Caenorhabditis elegans F42A8.1 (Uncharacterized protein F42A8.1)

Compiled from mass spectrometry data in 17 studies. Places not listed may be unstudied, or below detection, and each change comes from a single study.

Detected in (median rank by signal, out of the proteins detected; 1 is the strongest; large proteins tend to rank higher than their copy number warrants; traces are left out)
whole animal — no. 1200 of 5000 (3 studies, 1100 to 3000)
whole body — no. 1500 of 5100 (5 studies, 1100 to 2600)
adult worm — no. 1200 of 1900 (1 study)
gravid adult — no. 1700 of 3400 (1 study)
whole organism — no. 2400 of 4800 (4 studies, 1400 to 2800)
young adult — no. 2900 of 5400 (1 study)

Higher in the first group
day 6 vs day 0, wild type — insoluble protein aggregates from Caenorhabditis elegans — 2-fold (n=3)
daf-2(e1370) vs wild type, both at day 15 of adulthood — whole adult C. elegans worms — 2-fold (n=4)

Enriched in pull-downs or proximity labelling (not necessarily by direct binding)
SUTU-7::TurboID pull-down vs SEC-61.B TurboID control — streptavidin pull-downs of biotinylated proteins from whole L4/young adult Caenorhabditis elegans MP3 strain — quantified only in SUTU-7 bait (n=3)